**Homo sapiens RNF115 – E3 ubiquitin-protein ligase RNF115**

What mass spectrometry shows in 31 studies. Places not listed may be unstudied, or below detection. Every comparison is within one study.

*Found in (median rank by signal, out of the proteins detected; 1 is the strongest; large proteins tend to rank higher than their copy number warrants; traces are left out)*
- MV4-11 cells [#4500 of 7400 (1 study)]
- SK-N-BE(2) cells [#4700 of 7600 (1 study)]
- RC-K8 cells [#5400 of 7800 (1 study)]
- K562 cells [#5600 of 8300 (2 studies, 5500 to 5700)]
- NCI-H929 cells [#5700 of 8500 (1 study)]
- JJN-3 cells [#5900 of 8400 (1 study)]
- lymphoma cell lines [#6200 of 9100 (1 study)]
- HT-1080 cells [#6100 of 8900 (1 study)]
- MDA-MB-468 cells [#7100 of 11000 (1 study)]

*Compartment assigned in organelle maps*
- cytosol [U2OS cells, NCI-H1975 cells]
- proteasome [HEK293 cells]

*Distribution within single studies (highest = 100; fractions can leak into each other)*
- haematopoietic and lymphoid cancer cell lines 100, autonomic ganglia cancer cell lines 97, bone cancer cell lines 68, prostate cancer cell lines 64, down to thyroid cancer cells 17
- HCC2157 cells 100, MDA-MB-468 cells 96, HCC1599 cells 79, HCC1937 cells 66, down to MDA-MB-453 cells 48

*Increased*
- MG132 vs DMSO in complete medium — human HEK293T cells — 2.4× (n=4)
- MG132 vs DMSO in cysteine-free medium — human HEK293T cells — 2.3× (n=4)
- elesclomol with CuCl2 vs vehicle (DMSO) — human HT-1080 fibrosarcoma cells — 1.5× (n=3)
- 8 uM Bortezomib (4 h) vs untreated, proliferative cells — human IMR90 lung fibroblasts — 1.5× (n=4)
- 8 uM Bortezomib (4 h) vs untreated, senescent cells — human IMR90 lung fibroblasts — 1.7× (n=4)

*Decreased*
- gefitinib (48 h) vs untreated, both with control siRNA — human A431 epidermoid carcinoma cells — 1.3× (n=3)
- A. baumannii outer membrane vesicles (100 μg/ml, 3 h) vs PBS — human A549 lung epithelial cells — 1.6× (n=5)
- CB039 (24 h) vs DMSO — human HCT-116 colon cancer cells — 2.2× (n=4)
- auxin-induced UPF1 depletion (15 h) vs DMSO — human HCT116 cells with auxin-inducible degron-tagged UPF1 — 1.6× (n=5)
- auxin-induced UPF1 depletion (18 h) vs DMSO — human HCT116 cells with auxin-inducible degron-tagged UPF1 — 1.7× (n=5)
- auxin-induced UPF1 depletion (24 h) vs DMSO — human HCT116 cells with auxin-inducible degron-tagged UPF1 — 1.6× (n=4)
- narciclasine (24 h) vs DMSO — human HMC3 microglial cells — 2.9× (n=3)
- Torin2 (24 h) vs DMSO — human HMC3 microglial cells — 3.6× (n=3)
- DMAG-17 (3 days) vs untreated — proliferative early-passage human IMR90 lung fibroblasts — 1.9× (n=3)
- serum starvation (0.01% FBS, 1 day) vs complete medium — proliferative early-passage human IMR90 lung fibroblasts — 1.8× (n=3)
- activation for 18 h vs unstimulated — human Jurkat T cells — 1.9× (n=3)
- long-term estrogen-deprived (LTED) vs parental, both serum-starved and unstimulated — human MCF7 breast cancer cells — 1.7× (n=3)
- tamoxifen-resistant (TAMR) vs parental, both serum-starved and unstimulated — human MCF7 breast cancer cells — 2.9× (n=3)
- tamoxifen-resistant (TAMR) cells with 4-hydroxytamoxifen vs parental cells in normal medium — human MCF7 breast cancer cells — 1.6× (n=3)
- E14 (1 µM, 18 h) vs DMSO — human MM.1S multiple myeloma cells — 3.3× (n=4)
- ALKAL2 with lorlatinib vs ALKAL2 alone, 24 h — human NB1 neuroblastoma cells — 1.3× (n=2)
- IFN-γ (48 h) vs no IFN-γ, both with negative control siRNA — human NCI-H1944 lung adenocarcinoma cells — 1.4× (n=3)
- hypoxia vs normoxia, both at pH 6.4 — human SW1222 colorectal cancer cells — 3.7× (n=3)
- acidic pH 6.4 vs pH 7.4, both in hypoxia — human SW1222 colorectal cancer cells — 2.2× (n=3)

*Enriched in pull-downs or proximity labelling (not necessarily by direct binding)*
- PLK1-3HA pull-down vs control pull-down — anti-HA pull-downs from human cultured cells arrested in mitosis with nocodazole and treated with BI-2536 — quantified only in PLK1-3HA (n=6)
- EGFP-MAST1 truncation mast27 pull-down vs EGFP alone — GFP-Trap pull-downs from human HEK293 cells overexpressing EGFP-tagged constructs — 12× (n=3)
- EGFP-MAST1 truncation mast116 pull-down vs EGFP alone — GFP-Trap pull-downs from human HEK293 cells overexpressing EGFP-tagged constructs — 15× (n=3)
- EGFP-MAST1 truncation mast168 pull-down vs EGFP alone — GFP-Trap pull-downs from human HEK293 cells overexpressing EGFP-tagged constructs — 21× (n=3)
- mature ISG15 bait vs eDHFR bait, both with interferon-α for 24 h — anti-FLAG Virotrap particle pull-downs from human HEK293T cells — quantified only in ISG15 + IFN (n=4)
- non-conjugatable ISG15 bait vs eDHFR bait, both with interferon-α for 24 h — anti-FLAG Virotrap particle pull-downs from human HEK293T cells — quantified only in ISG15 GG>AA + IFN (n=4)
- ISG15 precursor bait vs eDHFR bait, both with interferon-α for 24 h — anti-FLAG Virotrap particle pull-downs from human HEK293T cells — quantified only in pre-ISG15 + IFN (n=4)
- ubiquitin pull-down vs empty beads — Strep-Tactin pull-downs from human HEK293T cell lysate — quantified only in ubiquitin (n=3)
- Strep-tagged ubiquitin pull-down vs empty beads — Strep-Tactin pull-downs from human HEK293T whole cell extract — quantified only in Ub wild type (n=3)

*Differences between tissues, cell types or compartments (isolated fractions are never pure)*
- immortalized HCMEC/D3 cells vs primary HBMVEC — Homo sapiens — 2.4× higher (n=3)